## Monofunctional riboflavin biosynthesis protein RIBA 2, chloroplastic (RIBA2), Arabidopsis thaliana [Q6NLQ7]

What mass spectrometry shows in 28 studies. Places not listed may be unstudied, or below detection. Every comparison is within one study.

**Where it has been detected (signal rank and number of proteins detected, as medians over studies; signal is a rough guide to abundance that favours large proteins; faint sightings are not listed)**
• root | #1800 of 7600 (3 studies, 890 to 2300)
• shoot | #1800 of 5200 (4 studies, 580 to 2800)
• rosette | #1700 of 4000 (2 studies)
• seedling | #2100 of 5600 (8 studies, middle half 2000 to 2200)
• cell suspension culture | #2200 of 4800 (1 study)
• leaf | #1800 of 3100 (5 studies, 1700 to 2800)
• whole plant | #3000 of 4900 (3 studies, 2400 to 6700)
• cultured cells | #3300 of 5100 (2 studies, 2000 to 4600)
• seed | #4300 of 7800 (1 study)

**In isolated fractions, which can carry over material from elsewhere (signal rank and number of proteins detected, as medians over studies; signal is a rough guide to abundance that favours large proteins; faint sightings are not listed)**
• cell suspension culture, soluble fraction | #1400 of 6000 (1 study)

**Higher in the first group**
• roots of 11-day-old Arabidopsis thaliana seedlings; 10 mM KNO3 vs 1 mM KNO3, in anac mutant: 1.9-fold (n=3)
• seeds of Arabidopsis thaliana accession Cvi-0; imbibed (48 h) vs after-ripened seeds, monosomal fraction: 1.8-fold (n=3)
• whole seedlings of Arabidopsis thaliana Col-0 grown 3 days in the dark; 24 h white light vs 0 h (etiolated): 2.4-fold (n=3)
• whole seedlings of Arabidopsis thaliana Col-0 grown 3 days in the dark; 48 h white light vs 0 h (etiolated): 3.9-fold (n=3)
• whole seedlings of Arabidopsis thaliana Col-0 grown 3 days in the dark; 72 h white light vs 0 h (etiolated): 5.9-fold (n=3)
• whole seedlings of Arabidopsis thaliana Col-0 grown 3 days in the dark; 96 h white light vs 0 h (etiolated): 4.5-fold (n=3)

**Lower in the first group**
• Arabidopsis thaliana plants; carbon starvation vs control with carbon, in atg5 knockout: 2.7-fold (n=4)
• Arabidopsis thaliana plants; nitrogen starvation vs control with nitrogen, in atg5 knockout: 1.5-fold (n=4)
• Arabidopsis thaliana plants; carbon starvation vs control with carbon, in atg7 knockout: 1.8-fold (n=4)
• Arabidopsis thaliana plants; carbon starvation vs control with carbon, in atg8 nine-gene mutant: 1.8-fold (n=4)